Title: trhO – tRNA uridine(34) hydroxylase in Staphylococcus aureus [Q2FUS7]

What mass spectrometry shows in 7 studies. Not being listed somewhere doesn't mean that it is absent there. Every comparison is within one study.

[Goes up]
* Staphylococcus aureus USA300 JE2 strains grown in Mueller-Hinton broth | monensin-resistant mutant 2 vs susceptible parent strain | 2x (n=2)
* Staphylococcus aureus USA300 JE2 strains grown in Mueller-Hinton broth | monensin-resistant mutant 3 vs susceptible parent strain | 2x (n=2)
* Staphylococcus aureus USA300 JE2 strains grown in Mueller-Hinton broth | monensin-resistant mutant 4 vs susceptible parent strain | 2.4x (n=2)
* Staphylococcus aureus NCTC 8325 cultures in exponential growth phase | 3.13 µM I16 vs DMSO, exponential phase | 1.7x (n=3)
* Staphylococcus aureus USA300 LAC wild-type cells grown in TSB | 500 µM 2,2-dipyridyl (6 h) vs untreated | quantified only in DIP treated (n=3)
* Staphylococcus aureus USA300 Lac (JE2) cells | 6 µM L15 (5 h) vs DMSO | 2.6x (n=4)

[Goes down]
* Staphylococcus aureus NCTC8325 cultures in Mueller-Hinton broth | stationary phase vs exponential phase | 12x (n=4)
* ciprofloxacin-resistant Staphylococcus aureus (strain NCTC 8325 background) | A549 cell infection environment vs TSB medium | 2.2x (n=3)
* ciprofloxacin-sensitive Staphylococcus aureus (strain NCTC 8325 background) | A549 cell infection environment vs TSB medium | 3.2x (n=3)
* cells of Staphylococcus aureus USA300 LAC grown in TSB | 6 h vs 3 h of growth | 6.5x (n=4)
* cells of Staphylococcus aureus USA300 LAC grown in TSB | 16 h vs 3 h of growth | 24x (n=4)